# TCDM_00901, Copper homeostasis protein cutC homolog in Trypanosoma cruzi

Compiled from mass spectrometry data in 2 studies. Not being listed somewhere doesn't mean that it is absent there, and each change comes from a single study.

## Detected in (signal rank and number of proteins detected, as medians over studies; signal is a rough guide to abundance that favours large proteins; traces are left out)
cultured cells	rank 1000 of 3700 (1 study)

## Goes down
Trypanosoma cruzi Sylvio X10 metacyclic trypomastigotes purified from culture vs Trypanosoma cruzi Sylvio X10 epimastigotes from axenic culture; metacyclic trypomastigotes vs epimastigotes: 1.7× (n=4)
Trypanosoma cruzi Sylvio X10 amastigotes purified from infected H9-C2 cardiomyocyte cultures vs Trypanosoma cruzi Sylvio X10 epimastigotes from axenic culture; amastigotes vs epimastigotes: 3× (n=4)
Trypanosoma cruzi Sylvio X10 cell culture-derived trypomastigotes from infected H9-C2 cardiomyocyte cultures vs Trypanosoma cruzi Sylvio X10 epimastigotes from axenic culture; cell-derived trypomastigotes vs epimastigotes: 3.6× (n=4)